Human stool metaproteome from people with pouchitis, before antibiotics [1-275 of 550]

Pouchitis is inflammation of the ileal pouch that surgeons build from the small intestine after removing the colon, most often in ulcerative colitis. Stool from affected people was collected before antibiotic treatment, and its proteins were identified against gut bacterial genomes and the human proteome.

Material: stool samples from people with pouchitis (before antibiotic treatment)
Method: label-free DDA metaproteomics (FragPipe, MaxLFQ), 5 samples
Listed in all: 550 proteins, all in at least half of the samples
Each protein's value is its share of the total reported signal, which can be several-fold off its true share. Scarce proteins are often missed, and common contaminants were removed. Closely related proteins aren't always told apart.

id	name	abundance (%)	seen_in
CTRC	Chymotrypsin-C	12	5/5
CELA3A	Chymotrypsin-like elastase family member 3A	11	5/5
IGHA1	Immunoglobulin heavy constant alpha 1	6.2	5/5
S100A8	Protein S100-A8	5.1	5/5
DEFA3	Neutrophil defensin 3	4.9	5/5
S100A9	Protein S100-A9	3.9	5/5
CELA3B	Chymotrypsin-like elastase family member 3B	3.8	5/5
CELA2A	Chymotrypsin-like elastase family member 2A	3.1	5/5
CPA1	Carboxypeptidase A1	3	5/5
REG1A	Lithostathine-1-alpha	2.8	5/5
PNLIP	Pancreatic triacylglycerol lipase	2.4	5/5
AMY2A	Pancreatic alpha-amylase	2.2	5/5
IGKC	Immunoglobulin kappa constant	2	5/5
CPB1	Carboxypeptidase B	1.7	5/5
PLA2G1B	Phospholipase A2	1.7	5/5
CTRB2	Chymotrypsinogen B2	1.6	5/5
DMBT1	Scavenger receptor cysteine-rich domain-containing protein DMBT1	1.5	5/5
IGHA2	Immunoglobulin heavy constant alpha 2	1.2	5/5
GP2	Pancreatic secretory granule membrane major glycoprotein GP2	1.1	5/5
PIGR	Polymeric immunoglobulin receptor	0.99	5/5
PRSS1	Serine protease 1	0.78	5/5
MPO	Myeloperoxidase	0.78	5/5
IGHM	Immunoglobulin heavy constant mu	0.73	5/5
PRSS2	Trypsin-2	0.72	5/5
IGLL5	Immunoglobulin lambda-like polypeptide 5	0.65	5/5
ELANE	Neutrophil elastase	0.65	4/5
PRTN3	Myeloblastin	0.64	5/5
CUZD1	CUB and zona pellucida-like domain-containing protein 1	0.63	5/5
CLCA1	Calcium-activated chloride channel regulator 1	0.52	5/5
CPA2	Carboxypeptidase A2	0.5	5/5
MUC2	Mucin-2	0.44	5/5
LTF	Lactotransferrin	0.41	5/5
ALPI	Intestinal-type alkaline phosphatase	0.41	5/5
IGLC3	Immunoglobulin lambda constant 3	0.4	5/5
JCHAIN	Immunoglobulin J chain	0.38	5/5
CTSG	Cathepsin G	0.33	5/5
ASAH2	Neutral ceramidase	0.33	5/5
FCGBP	IgGFc-binding protein	0.32	5/5
ITLN1	Intelectin-1	0.31	5/5
MGYG000142610_02000	Reverse rubrerythrin-1	0.3	5/5
LYZ	Lysozyme C	0.27	5/5
AZU1	Azurocidin	0.26	5/5
CLPS	Colipase	0.24	5/5
AMY2B	Alpha-amylase 2B	0.22	4/5
ITLN2	Intelectin-2	0.21	4/5
APOD	Apolipoprotein D	0.18	5/5
MGYG000265359_01560	L-fucose isomerase	0.17	5/5
MGYG000027028_01018	NADP-specific glutamate dehydrogenase	0.16	5/5
MGYG000016050_03100	Phosphoenolpyruvate carboxykinase (ATP)	0.16	4/5
MGYG000131627_00040	Phosphoenolpyruvate carboxykinase (ATP)	0.16	4/5
MGYG000258650_01390	Reverse rubrerythrin-2	0.16	5/5
IGHG1	Immunoglobulin heavy constant gamma 1	0.16	5/5
EPX	Eosinophil peroxidase	0.15	5/5
MGYG000153994_00988	L-fucose isomerase	0.15	5/5
LGALS3BP	Galectin-3-binding protein	0.15	5/5
DPEP1	Dipeptidase 1	0.15	5/5
IGHV3-7	Immunoglobulin heavy variable 3-7	0.14	5/5
ANPEP	Aminopeptidase N	0.14	5/5
IGKV3-20	Immunoglobulin kappa variable 3-20	0.13	4/5
H4C1	Histone H4	0.13	4/5
RNASE3	Eosinophil cationic protein	0.13	5/5
PLA2G2A	Phospholipase A2, membrane associated	0.13	5/5
ENPP7	Ectonucleotide pyrophosphatase/phosphodiesterase family member 7	0.12	5/5
MGYG000024699_00085	hypothetical protein	0.12	4/5
MGYG000021770_00539	hypothetical protein	0.12	5/5
LGALS4	Galectin-4	0.12	5/5
IGHG2	Immunoglobulin heavy constant gamma 2	0.12	5/5
XPNPEP2	Xaa-Pro aminopeptidase 2	0.11	5/5
SERPINA1	Alpha-1-antitrypsin	0.11	5/5
CEACAM5	Cell adhesion molecule CEACAM5	0.1	5/5
MGYG000159919_00432	Major outer membrane prolipoprotein Lpp	0.1	5/5
MGYG000046182_01101	hypothetical protein	0.1	4/5
LCN2	Neutrophil gelatinase-associated lipocalin	0.1	5/5
ZG16	Zymogen granule membrane protein 16	0.1	5/5
MGYG000267438_01101	hypothetical protein	0.097	4/5
TFF2	Trefoil factor 2	0.093	5/5
MGYG000005552_01135	Enolase	0.09	4/5
MGYG000253315_01768	NADP-specific glutamate dehydrogenase	0.089	5/5
IGHV4-34	Immunoglobulin heavy variable 4-34	0.086	4/5
MGYG000288584_00644	Ketol-acid reductoisomerase (NAD(+))	0.083	5/5
IGKV2D-24	Probable non-functional immunoglobulin kappa variable 2D-24	0.083	4/5
MGYG000161452_00383	Ketol-acid reductoisomerase (NADP(+))	0.083	5/5
MME	Neprilysin	0.082	5/5
MGYG000129913_00392	hypothetical protein	0.082	4/5
MGYG000082531_03569	Phosphoenolpyruvate carboxykinase (ATP)	0.082	4/5
MGYG000010630_02289	Phosphate acetyltransferase	0.081	5/5
C3	Complement C3	0.078	5/5
MGYG000251612_00322	Glyoxylate/hydroxypyruvate reductase B	0.076	5/5
MGYG000126163_00607	NADP-specific glutamate dehydrogenase	0.074	5/5
MGYG000198922_01057	3-hydroxybutyryl-CoA dehydrogenase	0.071	3/5
MGYG000099605_01083	Formate acetyltransferase 1	0.07	5/5
A2M	Alpha-2-macroglobulin	0.07	5/5
MGYG000258752_01573	HTH-type transcriptional repressor PurR	0.069	4/5
MEP1A	Meprin A subunit alpha	0.068	4/5
MGYG000270536_03061	NAD(P)-specific glutamate dehydrogenase	0.066	4/5
MGYG000003065_01395	hypothetical protein	0.065	4/5
MGYG000034888_00513	Elongation factor G	0.065	5/5
MGAM	Maltase-glucoamylase	0.064	4/5
MGYG000281995_01104	Elongation factor G	0.064	4/5
MGYG000163228_00815	Ribose import binding protein RbsB	0.061	5/5
MGYG000213096_00929	Lactose-binding protein	0.061	4/5
TMEM256	Transmembrane protein 256	0.061	4/5
PRH1	Salivary acidic proline-rich phosphoprotein 1/2	0.06	3/5
MGYG000028477_01294	NADP-specific glutamate dehydrogenase	0.058	5/5
MGYG000066818_00279	Chaperone protein DnaK	0.056	4/5
MGYG000202388_01420	Triosephosphate isomerase	0.055	4/5
MGYG000076846_01958	Formate--tetrahydrofolate ligase	0.054	4/5
ORM1	Alpha-1-acid glycoprotein 1	0.054	4/5
CDHR2	Cadherin-related family member 2	0.053	4/5
MGYG000000954_01381	60 kDa chaperonin	0.053	5/5
MGYG000020511_01245	Ketol-acid reductoisomerase (NAD(+))	0.053	5/5
MGYG000142730_01030	L-fucose mutarotase	0.051	5/5
MGYG000203252_00611	Transaldolase	0.051	5/5
MGYG000105319_01461	Ketol-acid reductoisomerase (NADP(+))	0.05	4/5
RPS27A	Ubiquitin-ribosomal protein eS31 fusion protein	0.05	5/5
A0A0J9YY99	Ig-like domain-containing protein	0.05	3/5
MGYG000009127_01821	5-methyltetrahydrofolate:corrinoid/iron-sulfur protein co-methyltransferase	0.049	4/5
MGYG000110826_00736	Phosphoenolpyruvate carboxykinase (ATP)	0.049	4/5
MGYG000064068_01379	hypothetical protein	0.049	3/5
MGYG000096599_00923	Enolase	0.048	4/5
MYH6	Myosin-6	0.047	3/5
CEL	Bile salt-activated lipase	0.047	4/5
MGYG000062288_01686	5-methyltetrahydrofolate:corrinoid/iron-sulfur protein co-methyltransferase	0.047	3/5
MEP1B	Meprin A subunit beta	0.046	4/5
MGYG000096126_00637	Elongation factor G	0.046	4/5
MGYG000015510_01082	Enolase	0.046	4/5
MGYG000059270_00186	Phosphoglycerate kinase	0.045	3/5
IGHV4-28	Immunoglobulin heavy variable 4-28	0.045	4/5
MGYG000048889_02532	NAD-specific glutamate dehydrogenase	0.044	5/5
PSAP	Prosaposin	0.044	4/5
MGYG000181433_00785	hypothetical protein	0.044	5/5
MGYG000212190_00392	hypothetical protein	0.044	4/5
MGYG000098201_01009	Phosphoenolpyruvate carboxykinase (ATP)	0.043	4/5
APCS	Serum amyloid P-component	0.043	4/5
ITGB2	Integrin beta-2	0.042	5/5
MGYG000121480_01699	hypothetical protein	0.042	3/5
IGKV4-1	Immunoglobulin kappa variable 4-1	0.042	5/5
MGYG000046461_01440	hypothetical protein	0.041	3/5
GDPD3	Lysophospholipase D GDPD3	0.041	5/5
MGYG000283546_00553	Transaldolase	0.041	3/5
KLK1	Kallikrein-1	0.04	4/5
MGYG000025008_01119	Fructoselysine 3-epimerase	0.04	5/5
MGYG000107875_01651	Carbon monoxide dehydrogenase 1	0.04	5/5
SERPINC1	Antithrombin-III	0.04	5/5
PRG3	Proteoglycan 3	0.039	4/5
PRSS3	Trypsin-3	0.039	3/5
MGYG000150946_01504	Phosphoenolpyruvate carboxykinase (ATP)	0.039	4/5
MGYG000114565_00892	Aspartate ammonia-lyase	0.038	3/5
MGYG000011832_01519	NADP-specific glutamate dehydrogenase	0.037	4/5
MGYG000250322_00745	Phosphoglycerate kinase	0.036	4/5
MGYG000033415_00619	Elongation factor G	0.036	5/5
RNASE2	Non-secretory ribonuclease	0.035	4/5
S100A12	Protein S100-A12	0.035	3/5
MGYG000233017_00829	Formate--tetrahydrofolate ligase	0.034	4/5
MGYG000135251_01441	Formate--tetrahydrofolate ligase	0.034	5/5
MGYG000252714_02083	Acetate kinase	0.034	5/5
MUC13	Mucin-13	0.034	4/5
TTR	Transthyretin	0.033	4/5
MGYG000000574_03401	Propanediol utilization protein PduA	0.033	4/5
MGYG000121544_01093	Aspartate-semialdehyde dehydrogenase 2	0.033	5/5
MGYG000245675_01275	NADP-specific glutamate dehydrogenase	0.033	4/5
MGYG000019522_00896	Xylulose-5-phosphate/fructose-6-phosphate phosphoketolase	0.032	3/5
MGYG000014436_00225	Succinate-semialdehyde dehydrogenase (acetylating)	0.032	5/5
PRB3	Basic salivary proline-rich protein 3	0.032	3/5
MGYG000045545_02566	Triosephosphate isomerase	0.032	4/5
IGHV3OR16-12	Immunoglobulin heavy variable 3/OR16-12 (non-functional)	0.031	3/5
TTN	Titin	0.031	3/5
MGYG000142610_00683	Succinate-semialdehyde dehydrogenase (acetylating)	0.031	4/5
IGHV1-18	Immunoglobulin heavy variable 1-18	0.031	4/5
MGYG000081206_01509	Oligopeptide-binding protein AppA	0.031	4/5
PRG2	Bone marrow proteoglycan	0.03	4/5
FGB	Fibrinogen beta chain	0.03	4/5
MGYG000011691_00325	L-arabinose isomerase	0.03	4/5
MGYG000143368_01673	Formate acetyltransferase 1	0.03	4/5
MGYG000110586_01079	hypothetical protein	0.03	5/5
MGYG000007215_01564	Aspartate carbamoyltransferase	0.03	4/5
MGYG000225173_01907	Elongation factor G	0.029	4/5
HP	Haptoglobin	0.029	4/5
PLBD1	Phospholipase B-like 1	0.029	5/5
IGKV3D-15	Immunoglobulin kappa variable 3D-15	0.029	4/5
CEACAM6	Cell adhesion molecule CEACAM6	0.029	5/5
MUC5AC	Mucin-5AC	0.028	4/5
MGYG000010847_01057	Meso-diaminopimelate D-dehydrogenase	0.028	5/5
ALB	Albumin	0.028	5/5
MGYG000013498_00462	Heme-binding protein A	0.028	3/5
MGYG000028500_00348	Acetate kinase	0.027	5/5
BST1	ADP-ribosyl cyclase/cyclic ADP-ribose hydrolase 2	0.027	4/5
MGYG000124463_01802	Formate--tetrahydrofolate ligase	0.027	5/5
DPP4	Dipeptidyl peptidase 4	0.027	5/5
MGYG000136862_00513	3-hydroxybutyryl-CoA dehydrogenase	0.027	3/5
MGYG000077423_01987	Meso-diaminopimelate D-dehydrogenase	0.026	4/5
MGYG000235072_02983	L-arabinose isomerase	0.026	5/5
MGYG000008336_01336	L-fucose isomerase	0.026	3/5
MGYG000233286_00476	Glucose-6-phosphate isomerase	0.025	5/5
MGYG000008048_02182	Glucose-6-phosphate isomerase	0.025	3/5
MGYG000231406_01030	Multiple sugar-binding periplasmic receptor ChvE	0.025	3/5
MGYG000013249_01560	Diflavin flavoprotein A 1	0.024	5/5
MGYG000038964_01181	3-hydroxybutyryl-CoA dehydrogenase	0.024	3/5
MGYG000005018_01066	Phosphoglycerate kinase	0.024	3/5
MGYG000169571_01653	Chaperone protein DnaK	0.024	3/5
AMY1B	Alpha-amylase 1B	0.024	3/5
MGYG000008010_02562	hypothetical protein	0.024	4/5
MGYG000209385_01911	Transaldolase	0.024	3/5
MGYG000080764_02358	Uronate isomerase	0.023	4/5
STOM	Stomatin	0.023	4/5
MYH2	Myosin-2	0.023	3/5
MGYG000049910_00820	Ornithine carbamoyltransferase, catabolic	0.023	3/5
MGYG000009742_03894	Phosphoenolpyruvate carboxykinase (ATP)	0.023	3/5
MGYG000165693_02297	hypothetical protein	0.023	5/5
MGYG000015189_00771	Transaldolase	0.023	4/5
MGYG000019190_00511	Polyribonucleotide nucleotidyltransferase	0.023	4/5
TREH	Trehalase	0.022	5/5
SERPING1	Plasma protease C1 inhibitor	0.022	4/5
MGYG000049942_00785	Aspartate-semialdehyde dehydrogenase 2	0.022	4/5
ACE	Angiotensin-converting enzyme	0.022	4/5
MGYG000021030_01006	Fructose-bisphosphate aldolase	0.022	3/5
MGYG000226057_03063	Superoxide dismutase	0.022	3/5
SERPINB1	Leukocyte elastase inhibitor	0.022	4/5
MGYG000063012_00133	Chaperone protein DnaK	0.022	4/5
MGYG000084592_00176	Reverse rubrerythrin-1	0.022	3/5
MGYG000165432_01476	hypothetical protein	0.022	3/5
MGYG000025434_00520	Glucose-6-phosphate isomerase	0.022	4/5
MGYG000223486_01350	3-hydroxybutyryl-CoA dehydrogenase	0.022	3/5
MGYG000289294_02866	Elongation factor Tu	0.021	3/5
IGHV3-49	Immunoglobulin heavy variable 3-49	0.021	4/5
MGYG000162476_00280	NAD-specific glutamate dehydrogenase	0.021	3/5
HLA-DRA	HLA class II histocompatibility antigen, DR alpha chain	0.021	4/5
MGYG000206829_00923	Enolase	0.021	3/5
IGLV3-19	Immunoglobulin lambda variable 3-19	0.021	4/5
CD63	CD63 antigen	0.021	4/5
MGYG000048469_00546	hypothetical protein	0.021	3/5
SERPINI2	Serpin I2	0.021	3/5
MGYG000047110_01584	Acetyl-CoA acetyltransferase	0.021	3/5
MGYG000002297_00217	Phosphoenolpyruvate carboxykinase (ATP)	0.021	3/5
C4A	Complement C4-A	0.021	5/5
MMP9	Matrix metalloproteinase-9	0.02	3/5
FTH1	Ferritin heavy chain	0.02	4/5
MGYG000087221_01235	DNA protection during starvation protein	0.02	4/5
MGYG000136012_01953	L-asparaginase 2	0.02	4/5
TMPRSS15	Enteropeptidase	0.02	4/5
MGYG000116608_01237	L-fucose isomerase	0.02	4/5
CEACAM1	Cell adhesion molecule CEACAM1	0.02	4/5
ITGAM	Integrin alpha-M	0.02	4/5
MGYG000092473_02559	Reverse rubrerythrin-1	0.02	3/5
CPO	Carboxypeptidase O	0.02	4/5
MGYG000007220_00327	Propanediol utilization protein PduA	0.019	5/5
MGYG000017334_00619	D-proline reductase proprotein PrdA	0.019	3/5
MGYG000033407_00318	2,3-bisphosphoglycerate-independent phosphoglycerate mutase	0.019	4/5
PNLIPRP2	Pancreatic lipase-related protein 2	0.019	4/5
ANXA2	Annexin A2	0.019	5/5
MGYG000127146_01049	60 kDa chaperonin	0.019	3/5
MGYG000020639_01545	Membrane lipoprotein TmpC	0.019	3/5
MGYG000008642_00282	Glutathione-binding protein GsiB	0.019	4/5
LAMP2	Lysosome-associated membrane glycoprotein 2	0.019	4/5
MGYG000021270_00213	Chaperone protein DnaK	0.019	3/5
MGYG000276929_00733	Xylulose-5-phosphate/fructose-6-phosphate phosphoketolase	0.019	3/5
MGYG000025596_01664	Carbon monoxide dehydrogenase 1	0.019	4/5
MGYG000015882_00293	Transaldolase	0.019	4/5
MGYG000035563_01224	NAD(P)-specific glutamate dehydrogenase	0.019	3/5
MGYG000012216_01542	NAD-specific glutamate dehydrogenase	0.018	3/5
CTSD	Cathepsin D	0.018	4/5
IGHV1-46	Immunoglobulin heavy variable 1-46	0.018	3/5
MGYG000000118_02030	Chaperone protein DnaK	0.018	3/5
MGYG000207637_00272	Triosephosphate isomerase	0.018	3/5
MGYG000000623_00393	hypothetical protein	0.018	4/5
SQOR	Sulfide:quinone oxidoreductase, mitochondrial	0.018	4/5
TPI1	Triosephosphate isomerase	0.017	5/5
MGYG000021461_01061	Bifunctional protein FolD protein	0.017	5/5
ASAH1	Acid ceramidase	0.017	4/5
IGHV5-51	Immunoglobulin heavy variable 5-51	0.017	5/5
MGYG000282487_00531	Glucose-6-phosphate isomerase	0.017	3/5
MGYG000242425_01432	hypothetical protein	0.017	3/5
MGYG000171124_01734	60 kDa chaperonin	0.017	4/5
MGYG000005637_00991	Chaperone protein DnaK	0.017	3/5
CTSS	Cathepsin S	0.017	4/5

Pancreatic digestive enzymes (CTRC, CELA3A, CELA3B, CPA1, PNLIP, PLA2G1B, CLPS) dominate, together with neutrophil proteins such as DEFA3, S100A8, MPO, ELANE, PRTN3 and AZU1 that reflect mucosal inflammation. Goblet-cell and epithelial proteins (MUC2, CLCA1, FCGBP, ITLN1, ALPI) also appear, while bacterial metabolic enzymes sit only in the lower part of the top ranks.